## Drosophila melanogaster Nipped-A – Transcription-associated protein 1

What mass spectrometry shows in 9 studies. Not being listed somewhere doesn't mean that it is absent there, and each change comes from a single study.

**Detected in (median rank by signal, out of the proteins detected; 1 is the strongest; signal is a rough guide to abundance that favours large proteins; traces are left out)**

S2R+ cells  #520 of 4200 (1 study)
preblastoderm embryo extract  #900 of 2500 (1 study)
prepupa  #4200 of 6900 (1 study)

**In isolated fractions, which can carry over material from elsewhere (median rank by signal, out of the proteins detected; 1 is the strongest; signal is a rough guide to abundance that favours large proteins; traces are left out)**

embryo, nuclear matrix  #170 of 1300 (1 study)
S2 cells, lipid droplets  #480 of 4100 (1 study)
Kc167 cells, nucleus  #1000 of 3600 (1 study)

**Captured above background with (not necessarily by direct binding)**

Armi KA mutant IP vs control IP — immunoprecipitates from DTME-crosslinked ovaries of Drosophila melanogaster — 4× (n=3)
H2A.Z-FlagHA pull-down vs control pull-down — anti-FLAG pull-downs from Drosophila melanogaster ovaries — quantified only in H2A.Z bait (n=3)
hangover-GFP anti-GFP IP vs untagged control anti-GFP IP — nuclear extracts of Drosophila S2 cells — 4× (n=3)